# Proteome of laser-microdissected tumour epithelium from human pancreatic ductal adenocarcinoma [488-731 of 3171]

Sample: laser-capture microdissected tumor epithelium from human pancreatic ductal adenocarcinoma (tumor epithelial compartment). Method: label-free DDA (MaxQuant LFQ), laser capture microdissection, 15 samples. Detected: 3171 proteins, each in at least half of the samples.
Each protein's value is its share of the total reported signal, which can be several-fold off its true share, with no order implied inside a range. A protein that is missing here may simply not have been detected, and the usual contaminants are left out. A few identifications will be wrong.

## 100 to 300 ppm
ACAD9, Complex I assembly factor ACAD9, mitochondrial [Q9H845]
ACAT1, Acetyl-CoA acetyltransferase, mitochondrial [P24752]
ACBD3, Golgi resident protein GCP60 [Q9H3P7]
ACLY, ATP-citrate synthase [P53396]
ADH5, Alcohol dehydrogenase class-3 [P11766]
AFG3L2, Mitochondrial inner membrane m-AAA protease component AFG3L2 [Q9Y4W6]
AHNAK2, Protein AHNAK2 [Q8IVF2]
AIFM1, Apoptosis-inducing factor 1, mitochondrial [O95831]
AKR1C3, Aldo-keto reductase family 1 member C3 [P42330]
ALDH9A1, 4-trimethylaminobutyraldehyde dehydrogenase [P49189]
ALDOC, Fructose-bisphosphate aldolase C [P09972]
AP2B1, AP-2 complex subunit beta [P63010]
APCS, Serum amyloid P-component [P02743]
APEX1, DNA repair nuclease/redox regulator APEX1 [P27695]
APOA4, Apolipoprotein A-IV [P06727]
APOB, Apolipoprotein B-100 [P04114]
APRT, Adenine phosphoribosyltransferase [P07741]
ARPC5, Actin-related protein 2/3 complex subunit 5 [O15511]
ASPN, Asporin [Q9BXN1]
ASS1, Argininosuccinate synthase [P00966]
ATIC, Bifunctional purine biosynthesis protein ATIC [P31939]
ATP5PB, ATP synthase peripheral stalk subunit b, mitochondrial [P24539]
ATP5PD, ATP synthase peripheral stalk subunit d, mitochondrial [O75947]
CAPRIN1, Caprin-1 [Q14444]
CAPZA2, F-actin-capping protein subunit alpha-2 [P47755]
CAT, Catalase [P04040]
CBX3, Chromobox protein homolog 3 [Q13185]
CCT5, T-complex protein 1 subunit epsilon [P48643]
CDH1, Cadherin-1 [P12830]
CFB, Complement factor B [P00751]
CHCHD3, MICOS complex subunit MIC19 [Q9NX63]
CLINT1, Clathrin interactor 1 [Q14677]
CNN2, Calponin-2 [Q99439]
COL14A1, Collagen alpha-1(XIV) chain [Q05707]
COL4A2, Collagen alpha-2(IV) chain [P08572]
COPE, Coatomer subunit epsilon [O14579]
COX5B, Cytochrome c oxidase subunit 5B, mitochondrial [P10606]
CPNE3/CPNE8/CPNE5/…, Copine-3 [O75131]
CTSB, Cathepsin B [P07858]
CTSE, Cathepsin E [P14091]
CTSG, Cathepsin G [P08311]
CYB5A, Cytochrome b5 [P00167]
CYC1, Cytochrome c1, heme protein, mitochondrial [P08574]
DAD1, Dolichyl-diphosphooligosaccharide--protein glycosyltransferase subunit DAD1 [P61803]
DCTN1, Dynactin subunit 1 [Q14203]
DCTN2, Dynactin subunit 2 [Q13561]
DDX1, ATP-dependent RNA helicase DDX1 [Q92499]
DDX3X/DDX4, ATP-dependent RNA helicase DDX3X [O00571]
DDX5, Probable ATP-dependent RNA helicase DDX5 [P17844]
DECR1, 2,4-dienoyl-CoA reductase [(3E)-enoyl-CoA-producing], mitochondrial [Q16698]
DMBT1, Scavenger receptor cysteine-rich domain-containing protein DMBT1 [Q9UGM3]
DNAJB11, DnaJ homolog subfamily B member 11 [Q9UBS4]
DPP3, Dipeptidyl peptidase 3 [Q9NY33]
ECH1, Delta(3,5)-Delta(2,4)-dienoyl-CoA isomerase, mitochondrial [Q13011]
EFTUD2, 116 kDa U5 small nuclear ribonucleoprotein component [Q15029]
EIF2S1, Eukaryotic translation initiation factor 2 subunit 1 [P05198]
EIF3A, Eukaryotic translation initiation factor 3 subunit A [Q14152]
EIF3B, Eukaryotic translation initiation factor 3 subunit B [P55884]
EIF3L, Eukaryotic translation initiation factor 3 subunit L [Q9Y262]
EIF4A2, Eukaryotic initiation factor 4A-II [Q14240]
ELAVL1/ELAVL4, ELAV-like protein 1 [Q15717]
EPCAM, Epithelial cell adhesion molecule [P16422]
ESYT1, Extended synaptotagmin-1 [Q9BSJ8]
EVPL/EVPLL, Envoplakin [Q92817]
FAM120A/FAM120A2P, Constitutive coactivator of PPAR-gamma-like protein 1 [Q9NZB2]
FARSB, Phenylalanine--tRNA ligase beta subunit [Q9NSD9]
FBP1, Fructose-1,6-bisphosphatase 1 [P09467]
FH, Fumarate hydratase, mitochondrial [P07954]
FHL2, Four and a half LIM domains protein 2 [Q14192]
FKBP4, Peptidyl-prolyl cis-trans isomerase FKBP4 [Q02790]
FLOT1, Flotillin-1 [O75955]
FSCN1, Fascin [Q16658]
FTH1, Ferritin heavy chain [P02794]
FTL, Ferritin light chain [P02792]
FUBP1, Far upstream element-binding protein 1 [Q96AE4]
FUS, RNA-binding protein FUS [P35637]
G6PD, Glucose-6-phosphate 1-dehydrogenase [P11413]
GC, Vitamin D-binding protein [P02774]
GCN1, Stalled ribosome sensor GCN1 [Q92616]
GFUS, GDP-L-fucose synthase [Q13630]
GMDS, GDP-mannose 4,6 dehydratase [O60547]
GNB1/GNB3, Guanine nucleotide-binding protein G(I)/G(S)/G(T) subunit beta-1 [P62873]
GNB2, Guanine nucleotide-binding protein G(I)/G(S)/G(T) subunit beta-2 [P62879]
GPX1, Glutathione peroxidase 1 [P07203]
GSTK1, Glutathione S-transferase kappa 1 [Q9Y2Q3]
H1-5, Histone H1.5 [P16401]
HBD, Hemoglobin subunit delta [P02042]
HDGF, Hepatoma-derived growth factor [P51858]
HLA-DRA, HLA class II histocompatibility antigen, DR alpha chain [P01903]
HLA-DRB1, HLA class II histocompatibility antigen, DRB1 beta chain [P01911]
HNRNPAB, Heterogeneous nuclear ribonucleoprotein A/B [Q99729]
HNRNPDL, Heterogeneous nuclear ribonucleoprotein D-like [O14979]
HNRNPH3, Heterogeneous nuclear ribonucleoprotein H3 [P31942]
HNRNPUL1, Heterogeneous nuclear ribonucleoprotein U-like protein 1 [Q9BUJ2]
HP1BP3, Heterochromatin protein 1-binding protein 3 [Q5SSJ5]
HPX, Hemopexin [P02790]
HSD17B11, Estradiol 17-beta-dehydrogenase 11 [Q8NBQ5]
HSD17B12, Very-long-chain 3-oxoacyl-CoA reductase [Q53GQ0]
HSPH1, Heat shock protein 105 kDa [Q92598]
IARS1, Isoleucine--tRNA ligase, cytoplasmic [P41252]
IFI16/PYHIN1, Gamma-interferon-inducible protein 16 [Q16666]
IGHG3, Immunoglobulin heavy constant gamma 3 [P01860]
INF2, Inverted formin-2 [Q27J81]
ITGA2, Integrin alpha-2 [P17301]
ITGA6, Integrin alpha-6 [P23229]
ITGAV, Integrin alpha-V [P06756]
ITGB1, Integrin beta-1 [P05556]
KNG1, Kininogen-1 [P01042]
LAMB1, Laminin subunit beta-1 [P07942]
LEMD2, LEM domain-containing protein 2 [Q8NC56]
LIMA1, LIM domain and actin-binding protein 1 [Q9UHB6]
LRBA, Lipopolysaccharide-responsive and beige-like anchor protein [P50851]
LTA4H, Leukotriene A-4 hydrolase [P09960]
LYZ, Lysozyme C [P61626]
MAP4, Microtubule-associated protein 4 [P27816]
MAT2A, S-adenosylmethionine synthase isoform type-2 [P31153]
MCU, Calcium uniporter protein, mitochondrial [Q8NE86]
MGST1, Microsomal glutathione S-transferase 1 [P10620]
MLEC, Malectin [Q14165]
MRPL3, Large ribosomal subunit protein uL3m [P09001]
MTCH2, Mitochondrial carrier homolog 2 [Q9Y6C9]
MX1, Interferon-induced GTP-binding protein Mx1 [P20591]
MYH10, Myosin-10 [P35580]
NANS, N-acetylneuraminate-9-phosphate synthase [Q9NR45]
NIBAN2, Protein Niban 2 [Q96TA1]
NNMT, Nicotinamide N-methyltransferase [P40261]
NONO, Non-POU domain-containing octamer-binding protein [Q15233]
NOP56, Nucleolar protein 56 [O00567]
NOP58, Nucleolar protein 58 [Q9Y2X3]
NSF, Vesicle-fusing ATPase [P46459]
NSFL1C, NSFL1 cofactor p47 [Q9UNZ2]
NT5E, 5'-nucleotidase [P21589]
NUCB1, Nucleobindin-1 [Q02818]
OCIAD2, OCIA domain-containing protein 2 [Q56VL3]
OGDH/OGDHL, 2-oxoglutarate dehydrogenase complex component E1 [Q02218]
OPA1, Dynamin-like GTPase OPA1, mitochondrial [O60313]
OTUB1, Ubiquitin thioesterase OTUB1 [Q96FW1]
PALLD/MYPN, Palladin [Q8WX93]
PDHB, Pyruvate dehydrogenase E1 component subunit beta, mitochondrial [P11177]
PDLIM1, PDZ and LIM domain protein 1 [O00151]
PDLIM5, PDZ and LIM domain protein 5 [Q96HC4]
PGLS, 6-phosphogluconolactonase [O95336]
PGM2, Phosphopentomutase [Q96G03]
PGRMC1, Membrane-associated progesterone receptor component 1 [O00264]
PIGR, Polymeric immunoglobulin receptor [P01833]
PKP3, Plakophilin-3 [Q9Y446]
PLIN3, Perilipin-3 [O60664]
PLS1, Plastin-1 [Q14651]
PNP, Purine nucleoside phosphorylase [P00491]
POF1B, Protein POF1B [Q8WVV4]
POR, NADPH--cytochrome P450 reductase [P16435]
PPP1CA, Serine/threonine-protein phosphatase PP1-alpha catalytic subunit [P62136]
PPP2R1A, Serine/threonine-protein phosphatase 2A 65 kDa regulatory subunit A alpha isoform [P30153]
PRKG1, cGMP-dependent protein kinase 1 [Q13976]
PRPF19, Pre-mRNA-processing factor 19 [Q9UMS4]
PRPF6, Pre-mRNA-processing factor 6 [O94906]
PSAP, Prosaposin [P07602]
PSMA1, Proteasome subunit alpha type-1 [P25786]
PSMA3, Proteasome subunit alpha type-3 [P25788]
PSMA5, Proteasome subunit alpha type-5 [P28066]
PSMB1, Proteasome subunit beta type-1 [P20618]
PSMC2, 26S proteasome regulatory subunit 7 [P35998]
PSMD1, 26S proteasome non-ATPase regulatory subunit 1 [Q99460]
PSMD11, 26S proteasome non-ATPase regulatory subunit 11 [O00231]
PSMD2, 26S proteasome non-ATPase regulatory subunit 2 [Q13200]
PSMD3, 26S proteasome non-ATPase regulatory subunit 3 [O43242]
PTGES3, Prostaglandin E synthase 3 [Q15185]
PTPN12, Tyrosine-protein phosphatase non-receptor type 12 [Q05209]
PUF60, Poly(U)-binding-splicing factor PUF60 [Q9UHX1]
QARS1, Glutamine--tRNA ligase [P47897]
RAD23B, UV excision repair protein RAD23 homolog B [P54727]
RAP1B/RAP1BL, Ras-related protein Rap-1b [P61224]
RARS1, Arginine--tRNA ligase, cytoplasmic [P54136]
RHOA, Transforming protein RhoA [P61586]
RNF213, E3 ubiquitin-protein ligase RNF213 [Q63HN8]
RPL11, Large ribosomal subunit protein uL5 [P62913]
RPL14, Large ribosomal subunit protein eL14 [P50914]
RPL15, Large ribosomal subunit protein eL15 [P61313]
RPL17, Large ribosomal subunit protein uL22 [P18621]
RPL18A, Large ribosomal subunit protein eL20 [Q02543]
RPL24, Large ribosomal subunit protein eL24 [P83731]
RPL26, Large ribosomal subunit protein uL24 [P61254]
RPL32, Large ribosomal subunit protein eL32 [P62910]
RPL8, Large ribosomal subunit protein uL2 [P62917]
RPLP1, Large ribosomal subunit protein P1 [P05386]
RPS17, Small ribosomal subunit protein eS17 [P08708]
RPS19, Small ribosomal subunit protein eS19 [P39019]
RPS28, Small ribosomal subunit protein eS28 [P62857]
RPS3A, Small ribosomal subunit protein eS1 [P61247]
RPS5, Small ribosomal subunit protein uS7 [P46782]
RPS7, Small ribosomal subunit protein eS7 [P62081]
RTCB, RNA-splicing ligase RtcB homolog [Q9Y3I0]
RUVBL1, RuvB-like 1 [Q9Y265]
RUVBL2, RuvB-like 2 [Q9Y230]
S100A10, Protein S100-A10 [P60903]
S100A4, Protein S100-A4 [P26447]
S100A6, Protein S100-A6 [P06703]
S100P, Protein S100-P [P25815]
SAMHD1, Deoxynucleoside triphosphate triphosphohydrolase SAMHD1 [Q9Y3Z3]
SARS1, Serine--tRNA ligase, cytoplasmic [P49591]
SCARB2, Lysosome membrane protein 2 [Q14108]
SEPTIN9, Septin-9 [Q9UHD8]
SERPINB6, Serpin B6 [P35237]
SERPINC1, Antithrombin-III [P01008]
SERPINF1, Pigment epithelium-derived factor [P36955]
SF3B1, Splicing factor 3B subunit 1 [O75533]
SF3B2, Splicing factor 3B subunit 2 [Q13435]
SF3B3, Splicing factor 3B subunit 3 [Q15393]
SFN, 14-3-3 protein sigma [P31947]
SFXN1, Sideroflexin-1 [Q9H9B4]
SLC25A13, Electrogenic aspartate/glutamate antiporter SLC25A13, mitochondrial [Q9UJS0]
SMC3, Structural maintenance of chromosomes protein 3 [Q9UQE7]
SNRPD1, Small nuclear ribonucleoprotein Sm D1 [P62314]
SRI, Sorcin [P30626]
SRSF6, Serine/arginine-rich splicing factor 6 [Q13247]
SSB, Lupus La protein [P05455]
SSR4, Translocon-associated protein subunit delta [P51571]
STT3A, Dolichyl-diphosphooligosaccharide--protein glycosyltransferase subunit STT3A [P46977]
SUCLG2, Succinate--CoA ligase [GDP-forming] subunit beta, mitochondrial [Q96I99]
SUPT16H, FACT complex subunit SPT16 [Q9Y5B9]
TFG, Protein TFG [Q92734]
THBS1, Thrombospondin-1 [P07996]
TICAM2/TMED7, TIR domain-containing adapter molecule 2 [Q86XR7]
TJP2, Tight junction protein 2 [Q9UDY2]
TM9SF2, Transmembrane 9 superfamily member 2 [Q99805]
TMED3, Transmembrane emp24 domain-containing protein 3 [Q9Y3Q3]
TMOD3, Tropomodulin-3 [Q9NYL9]
TNKS1BP1, 182 kDa tankyrase-1-binding protein [Q9C0C2]
TOR1AIP1, Torsin-1A-interacting protein 1 [Q5JTV8]
TPD52, Tumor protein D52 [P55327]
TPR, Nucleoprotein TPR [P12270]
TRAP1, Heat shock protein 75 kDa, mitochondrial [Q12931]
TRMT10C, tRNA methyltransferase 10 homolog C [Q7L0Y3]
TTLL12, Tubulin--tyrosine ligase-like protein 12 [Q14166]
TUBA4A, Tubulin alpha-4A chain [P68366]
TXN, Thioredoxin [P10599]
TXNDC5, Thioredoxin domain-containing protein 5 [Q8NBS9]
UBE2N, Ubiquitin-conjugating enzyme E2 N [P61088]
UGDH, UDP-glucose 6-dehydrogenase [O60701]
UQCRB, Cytochrome b-c1 complex subunit 7 [P14927]
USP5/USP13, Ubiquitin carboxyl-terminal hydrolase 5 [P45974]
VASP, Vasodilator-stimulated phosphoprotein [P50552]
VAT1, Synaptic vesicle membrane protein VAT-1 homolog [Q99536]
WARS1, Tryptophan--tRNA ligase, cytoplasmic [P23381]